Title: ces2 (Carboxylic ester hydrolase) in Danio rerio

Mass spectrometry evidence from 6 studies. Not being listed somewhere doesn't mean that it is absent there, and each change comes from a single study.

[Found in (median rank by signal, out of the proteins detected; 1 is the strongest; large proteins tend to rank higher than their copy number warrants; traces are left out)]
- atrium	no. 330 of 5300 (1 study)
- embryo	no. 520 of 7700 (1 study)
- ventricle	no. 490 of 5000 (1 study)
- heart	no. 240 of 1200 (1 study)
- heart ventricle	no. 160 of 440 (1 study)
- larval trunk	no. 920 of 5700 (1 study)
- liver	no. 2000 of 5200 (1 study)

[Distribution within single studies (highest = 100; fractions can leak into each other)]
- fractions of heart ventricle: whole 100